# NP-40 solubility of pre-existing proteins in human K562 cells three hours after 44°C heat shock versus mock shock

K562 cells were heated to 44°C for 10 minutes or mock-treated at 37°C, then recovered at 37°C for three hours. The soluble fraction obtained with NP-40 lysis was compared, so proteins that are lower after heat are those not yet returned to a soluble state.

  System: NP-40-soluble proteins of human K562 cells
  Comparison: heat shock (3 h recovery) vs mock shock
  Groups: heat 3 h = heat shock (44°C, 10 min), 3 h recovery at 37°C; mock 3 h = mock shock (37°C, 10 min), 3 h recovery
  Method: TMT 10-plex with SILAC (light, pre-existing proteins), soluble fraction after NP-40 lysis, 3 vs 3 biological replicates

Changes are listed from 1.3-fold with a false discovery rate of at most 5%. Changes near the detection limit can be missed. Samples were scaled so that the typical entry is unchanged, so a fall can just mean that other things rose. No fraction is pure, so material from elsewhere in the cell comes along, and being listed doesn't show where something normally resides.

Of 5371 proteins tested, 2 were higher and 235 lower in “heat 3 h” than in “mock 3 h”.

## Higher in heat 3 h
symbol	description	fold
KIF1B	Kinesin-like protein KIF1B	1.4-fold
RPL28	Large ribosomal subunit protein eL28	1.3-fold

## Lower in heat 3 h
symbol	protein name	fold
TRAF3IP2	E3 ubiquitin ligase TRAF3IP2	3.3-fold
PUM3	Pumilio homolog 3	2.6-fold
HPF1	Histone PARylation factor 1	2.5-fold
NOM1	Nucleolar MIF4G domain-containing protein 1	2.4-fold
H2BC11	Histone H2B type 1-J	2.2-fold
PRORP	Mitochondrial ribonuclease P catalytic subunit	2.2-fold
RRP1	Ribosomal RNA processing protein 1 homolog A	2.1-fold
BAZ1A	Bromodomain adjacent to zinc finger domain protein 1A	2.1-fold
USP11	Ubiquitin carboxyl-terminal hydrolase 11	2-fold
MRPS34	Small ribosomal subunit protein mS34	2-fold
HNRNPH2	Heterogeneous nuclear ribonucleoprotein H2	2-fold
NOP9	Nucleolar protein 9	2-fold
MATR3	Matrin-3	1.9-fold
PARP1	Poly [ADP-ribose] polymerase 1	1.9-fold
DCUN1D5	DCN1-like protein	1.9-fold
CDC7	Cell division cycle 7-related protein kinase	1.9-fold
TARDBP	TAR DNA-binding protein 43	1.9-fold
EXOSC10	Exosome complex component 10	1.9-fold
PRPF6	Pre-mRNA-processing factor 6	1.9-fold
GTF3C3	General transcription factor 3C polypeptide 3	1.9-fold
NOC4L	Nucleolar complex protein 4 homolog	1.9-fold
SLIRP	SRA stem-loop-interacting RNA-binding protein, mitochondrial	1.9-fold
PDS5A	Sister chromatid cohesion protein PDS5 homolog A	1.9-fold
GTF2I	General transcription factor II-I	1.9-fold
LIG3	DNA ligase 3	1.9-fold
NKRF	NF-kappa-B-repressing factor	1.8-fold
RBM14	RNA-binding protein 14	1.8-fold
SLX9	Ribosome biogenesis protein SLX9 homolog	1.8-fold
UTP20	Small subunit processome component 20 homolog	1.8-fold
PPM1G	Protein phosphatase 1G	1.8-fold
LAS1L	Ribosomal biogenesis protein LAS1L	1.8-fold
WRN	Bifunctional 3'-5' exonuclease/ATP-dependent helicase WRN	1.8-fold
RBM15	Putative RNA-binding protein 15	1.8-fold
VRK1	Serine/threonine-protein kinase VRK1	1.8-fold
GTF3C1	General transcription factor 3C polypeptide 1	1.8-fold
RAD18	E3 ubiquitin-protein ligase RAD18	1.8-fold
TST	Thiosulfate sulfurtransferase	1.7-fold
RTN4IP1	NAD(P)H oxidoreductase RTN4IP1, mitochondrial	1.7-fold
ARID3A	AT-rich interactive domain-containing protein 3A	1.7-fold
HNRNPM	Heterogeneous nuclear ribonucleoprotein M	1.7-fold
ESF1	ESF1 homolog	1.7-fold
NOP14	Nucleolar protein 14	1.7-fold
CWC22	Pre-mRNA-splicing factor CWC22 homolog	1.7-fold
HNRNPA0	Heterogeneous nuclear ribonucleoprotein A0	1.7-fold
NOC2L	Nucleolar complex protein 2 homolog	1.7-fold
FEN1	Flap endonuclease 1	1.7-fold
URB1	Nucleolar pre-ribosomal-associated protein 1	1.7-fold
CHD1L	Chromodomain-helicase-DNA-binding protein 1-like	1.7-fold
XPC	DNA repair protein complementing XP-C cells	1.7-fold
HNRNPH3	Heterogeneous nuclear ribonucleoprotein H3	1.7-fold
KIF4A	Chromosome-associated kinesin KIF4A	1.7-fold
DNTTIP2	Deoxynucleotidyltransferase terminal-interacting protein 2	1.7-fold
RBM5	RNA-binding protein 5	1.7-fold
NELFCD	Negative elongation factor C/D	1.7-fold
CDC73	Parafibromin	1.7-fold
NIPBL	Nipped-B-like protein	1.7-fold
SUPT16H	FACT complex subunit SPT16	1.7-fold
CHD7	Chromodomain-helicase-DNA-binding protein 7	1.6-fold
TBRG4	FAST kinase domain-containing protein 4	1.6-fold
RIF1	Telomere-associated protein RIF1	1.6-fold
CTNNBL1	Beta-catenin-like protein 1	1.6-fold
RECQL5	ATP-dependent DNA helicase Q5	1.6-fold
LRPPRC	Leucine-rich PPR motif-containing protein, mitochondrial	1.6-fold
GTPBP10	GTP-binding protein 10	1.6-fold
ZMYM4	Zinc finger MYM-type protein 4	1.6-fold
UTP25	U3 small nucleolar RNA-associated protein 25 homolog	1.6-fold
ABT1	Activator of basal transcription 1	1.6-fold
KPNA2	Importin subunit alpha-1	1.6-fold
DDX50	ATP-dependent RNA helicase DDX50	1.6-fold
NONO	Non-POU domain-containing octamer-binding protein	1.6-fold
SMARCD2	SMARCD2 protein	1.6-fold
WRNIP1	ATPase WRNIP1	1.6-fold
RNGTT	mRNA-capping enzyme	1.6-fold
MRPS23	Small ribosomal subunit protein mS23	1.6-fold
CDK11B	Cyclin-dependent kinase 11B	1.6-fold
SMARCA4	SWI/SNF-related matrix-associated actin-dependent regulator of chromatin subfamily A member 4	1.6-fold
GCN1	Stalled ribosome sensor GCN1	1.6-fold
XRCC5	X-ray repair cross-complementing protein 5	1.6-fold
CHD4	Chromodomain-helicase-DNA-binding protein 4	1.6-fold
MSH6	DNA mismatch repair protein Msh6	1.6-fold
SUGP2	SURP and G-patch domain-containing protein 2	1.6-fold
ZC3H11A	Zinc finger CCCH domain-containing protein 11A	1.6-fold
POLE	DNA polymerase	1.6-fold
SMARCA5	SWI/SNF-related matrix-associated actin-dependent regulator of chromatin subfamily A member 5	1.6-fold
ZNHIT6	Box C/D snoRNA protein 1	1.6-fold
HIRA	Protein HIRA	1.6-fold
DDX5	Probable ATP-dependent RNA helicase DDX5	1.6-fold
PUS1	tRNA pseudouridine synthase	1.6-fold
BRD4	Bromodomain-containing protein 4	1.6-fold
XRCC6	X-ray repair cross-complementing protein 6	1.6-fold
CDC45	Cell division control protein 45 homolog	1.5-fold
TOPBP1	DNA topoisomerase 2-binding protein 1	1.5-fold
ZNF326	DBIRD complex subunit ZNF326	1.5-fold
SRSF10	Serine/arginine-rich splicing factor 10	1.5-fold
RALY	RNA-binding protein Raly	1.5-fold
PRPF40A	Pre-mRNA-processing factor 40 homolog A	1.5-fold
PRPF31	U4/U6 small nuclear ribonucleoprotein Prp31	1.5-fold
PTBP3	Polypyrimidine tract-binding protein 3	1.5-fold
TFIP11	Tuftelin-interacting protein 11	1.5-fold
MTIF2	Translation initiation factor IF-2, mitochondrial	1.5-fold
SKP2	S-phase kinase-associated protein 2	1.5-fold
CTR9	RNA polymerase-associated protein CTR9 homolog	1.5-fold
MRPS22	28S ribosomal protein S22, mitochondrial	1.5-fold
FANCI	Fanconi anemia group I protein	1.5-fold
ACSM3	Acyl-coenzyme A synthetase ACSM3, mitochondrial	1.5-fold
EARS2	Probable glutamate--tRNA ligase, mitochondrial	1.5-fold
BYSL	Bystin	1.5-fold
SMARCAD1	SWI/SNF-related matrix-associated actin-dependent regulator of chromatin subfamily A containing DEAD/H box 1	1.5-fold
MYBBP1A	Myb-binding protein 1A	1.5-fold
IRF2BP1	Interferon regulatory factor 2-binding protein 1	1.5-fold
TSFM	Elongation factor Ts, mitochondrial	1.5-fold
TCEB3	Transcription elongation factor B (SIII), polypeptide 3 (110kDa, elongin A), isoform CRA_a	1.5-fold
DDX21	Nucleolar RNA helicase 2	1.5-fold
PRC1	Protein regulator of cytokinesis 1	1.5-fold
ZFC3H1	Zinc finger C3H1 domain-containing protein	1.5-fold
SON	Protein SON	1.5-fold
TTLL12	Tubulin--tyrosine ligase-like protein 12	1.5-fold
PAF1	RNA polymerase II-associated factor 1 homolog	1.5-fold
SND1	Staphylococcal nuclease domain-containing protein 1	1.5-fold
NELFA	Negative elongation factor A	1.5-fold
RRP12	RRP12-like protein	1.5-fold
RNF40	E3 ubiquitin-protein ligase BRE1B	1.5-fold
CFAP298-TCP10L	CFAP298-TCP10L readthrough	1.5-fold
NCBP3	Nuclear cap-binding protein subunit 3	1.5-fold
PPIG	Peptidyl-prolyl cis-trans isomerase G	1.5-fold
FASTKD1	FAST kinase domain-containing protein 1, mitochondrial	1.5-fold
RBMX	RNA-binding motif protein, X chromosome	1.5-fold
GOLPH3L	Golgi phosphoprotein 3-like	1.5-fold
TRA2A	Transformer-2 protein homolog alpha	1.5-fold
MLH1	DNA mismatch repair protein Mlh1	1.5-fold
MORC2	ATPase MORC2	1.5-fold
HTATSF1	17S U2 SnRNP complex component HTATSF1	1.5-fold
PPIL2	RING-type E3 ubiquitin-protein ligase PPIL2	1.5-fold
PES1	Pescadillo homolog	1.5-fold
SAP18	Histone deacetylase complex subunit SAP18	1.5-fold
ADNP	Activity-dependent neuroprotector homeobox protein	1.5-fold
HEATR1	HEAT repeat-containing protein 1	1.5-fold
POLD3	DNA polymerase delta subunit 3	1.5-fold
RBM6	RNA-binding protein 6	1.5-fold
MAPRE2	Microtubule-associated protein RP/EB family member 2	1.4-fold
KIN	DNA/RNA-binding protein KIN17	1.4-fold
USP48	Ubiquitin carboxyl-terminal hydrolase 48	1.4-fold
NOA1	Nitric oxide-associated protein 1	1.4-fold
HDAC1	Histone deacetylase 1	1.4-fold
RNPS1	RNA-binding protein with serine-rich domain 1	1.4-fold
GTF3C5	General transcription factor 3C polypeptide 5	1.4-fold
ERI1	3'-5' exoribonuclease 1	1.4-fold
ZC3H18	Zinc finger CCCH domain-containing protein 18	1.4-fold
THRAP3	Thyroid hormone receptor-associated protein 3	1.4-fold
TOP1	DNA topoisomerase 1	1.4-fold
WAPL	Wings apart-like protein homolog	1.4-fold
TRIM33	E3 ubiquitin-protein ligase TRIM33	1.4-fold
NSUN2	RNA cytosine C(5)-methyltransferase NSUN2	1.4-fold
HADHA	Trifunctional enzyme subunit alpha, mitochondrial	1.4-fold
SMARCC1	SWI/SNF complex subunit SMARCC1	1.4-fold
TOP2A	DNA topoisomerase 2-alpha	1.4-fold
AKAP8L	A-kinase anchor protein 8-like	1.4-fold
RAVER1	Ribonucleoprotein PTB-binding 1	1.4-fold
MRPS31	Small ribosomal subunit protein mS31	1.4-fold
PAXBP1	PAX3- and PAX7-binding protein 1	1.4-fold
SDAD1	Protein SDA1 homolog	1.4-fold
KDM1A	Lysine-specific histone demethylase 1A	1.4-fold
SUMO2	Small ubiquitin-related modifier 2	1.4-fold
RPS8	Small ribosomal subunit protein eS8	1.4-fold
SMCHD1	Structural maintenance of chromosomes flexible hinge domain-containing protein 1	1.4-fold
CMIP	C-Maf-inducing protein	1.4-fold
KNL1	Outer kinetochore KNL1 complex subunit KNL1	1.4-fold
HNRNPL	Heterogeneous nuclear ribonucleoprotein L	1.4-fold
STAT1	Signal transducer and activator of transcription 1-alpha/beta	1.4-fold
RBM12B	RNA-binding protein 12B	1.4-fold
CBFA2T3	Protein CBFA2T3	1.4-fold
DHX37	Probable ATP-dependent RNA helicase DHX37	1.4-fold
NOSIP	Nitric oxide synthase-interacting protein	1.4-fold
PDCD2	Programmed cell death protein 2	1.4-fold
GTF2H2	General transcription factor IIH subunit 2	1.4-fold
YY1	Transcriptional repressor protein YY1	1.4-fold
HADHB	Trifunctional enzyme subunit beta, mitochondrial	1.4-fold
BPTF	Nucleosome-remodeling factor subunit BPTF	1.4-fold
TBCE	Tubulin-specific chaperone E	1.4-fold
KIFC1	Kinesin-like protein KIFC1	1.4-fold
XRCC1	DNA repair protein XRCC1	1.4-fold
DDX46	Probable ATP-dependent RNA helicase DDX46	1.4-fold
H4C1	Histone H4	1.4-fold
TTK	Dual specificity protein kinase TTK	1.4-fold
MAD1L1	Mitotic spindle assembly checkpoint protein MAD1	1.4-fold
HNRNPLL	Heterogeneous nuclear ribonucleoprotein L-like	1.4-fold
MRPS9	Small ribosomal subunit protein uS9m	1.4-fold
MRPS26	Small ribosomal subunit protein mS26	1.4-fold
ADAR	Double-stranded RNA-specific adenosine deaminase	1.4-fold
CRNKL1	Crooked neck-like protein 1	1.4-fold
FANCD2	Fanconi anemia group D2 protein	1.4-fold
RCOR1	REST corepressor 1	1.4-fold
HNRNPF	Heterogeneous nuclear ribonucleoprotein F	1.4-fold
KIAA1524	Protein CIP2A	1.4-fold
XAB2	Pre-mRNA-splicing factor SYF1	1.4-fold
INTS1	Integrator complex subunit 1	1.4-fold
RCC1	Regulator of chromosome condensation	1.4-fold
TRA2B	Transformer-2 protein homolog beta	1.4-fold
DHFR	Dihydrofolate reductase	1.4-fold
U2SURP	U2 snRNP-associated SURP motif-containing protein	1.4-fold
RNF20	E3 ubiquitin-protein ligase BRE1A	1.4-fold
HLTF	Helicase-like transcription factor	1.4-fold
OGFR	Opioid growth factor receptor	1.4-fold
THOC2	THO complex subunit 2	1.4-fold
MRPL1	Large ribosomal subunit protein uL1m	1.4-fold
TACO1	Translational activator of cytochrome c oxidase 1	1.4-fold
HNRNPC	Heterogeneous nuclear ribonucleoproteins C1/C2	1.4-fold
HSPB1	Heat shock protein beta-1	1.4-fold
LRWD1	Leucine-rich repeat and WD repeat-containing protein 1	1.4-fold
CDK6	Cyclin-dependent kinase 6	1.4-fold
PTCD3	Small ribosomal subunit protein mS39	1.4-fold
PNO1	RNA-binding protein PNO1	1.3-fold
RANBP2	E3 SUMO-protein ligase RanBP2	1.3-fold
DDX42	ATP-dependent RNA helicase DDX42	1.3-fold
PRIM1	DNA primase small subunit	1.3-fold
CTNND1	Catenin delta-1	1.3-fold
UHRF1	E3 ubiquitin-protein ligase UHRF1	1.3-fold
ZC3HC1	Nuclear-interacting partner of ALK	1.3-fold
SYMPK	Symplekin	1.3-fold
BCLAF1	Bcl-2-associated transcription factor 1	1.3-fold
POLR1E	DNA-directed RNA polymerase I subunit RPA49	1.3-fold
NCAPD3	Condensin-2 complex subunit D3	1.3-fold
CDC5L	Cell division cycle 5-like protein	1.3-fold
RBM39	RNA-binding protein 39	1.3-fold
ANLN	Anillin	1.3-fold
MORC3	MORC family CW-type zinc finger protein 3	1.3-fold
XRN1	5'-3' exoribonuclease 1	1.3-fold
NSUN5	28S rRNA (cytosine-C(5))-methyltransferase	1.3-fold
LIG1	DNA ligase 1	1.3-fold
ARMC6	Armadillo repeat-containing protein 6	1.3-fold
FUBP3	Far upstream element-binding protein 3	1.3-fold
UNC13D	Protein unc-13 homolog D	1.3-fold
PKMYT1	Membrane-associated tyrosine- and threonine-specific cdc2-inhibitory kinase	1.3-fold
DDX3X	ATP-dependent RNA helicase DDX3X	1.3-fold
PTPN2	Tyrosine-protein phosphatase non-receptor type 2	1.3-fold

By this time almost every difference is a decrease. Most of the affected proteins are still nuclear and nucleolar ones, such as PUM3, HPF1, NOM1, PARP1, MATR3 and TARDBP, now mostly around two-fold down. Several mitochondrial ribosomal and RNA-processing proteins (MRPS34, MRPS31, PTCD3, SLIRP, PRORP) also remain less soluble.